## Bacillus subtilis yoxD (Uncharacterized oxidoreductase YoxD) [P14802]

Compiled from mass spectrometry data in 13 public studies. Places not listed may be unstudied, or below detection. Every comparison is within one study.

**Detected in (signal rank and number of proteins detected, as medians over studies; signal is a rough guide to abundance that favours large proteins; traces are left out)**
- cultured cells — no. 190 of 1600 (9 studies, middle half 170 to 300)
- spores — no. 270 of 1500 (2 studies, 240 to 310)
- pellicle biofilm — no. 360 of 2500 (1 study)
- spores and germinating cells — no. 360 of 1500 (1 study)

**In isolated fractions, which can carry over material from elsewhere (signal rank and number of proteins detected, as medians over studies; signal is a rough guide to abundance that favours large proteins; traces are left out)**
- cultured cells, soluble fraction — no. 130 of 1700 (1 study)

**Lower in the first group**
- transition phase vs late exponential phase, wild type [Bacillus subtilis 168 cells grown in LB]: 1.7× (n=4)
- 32 h vs 8 h of biofilm growth [pellicle biofilm of Bacillus subtilis NCIB 3610]: 1.6× (n=3)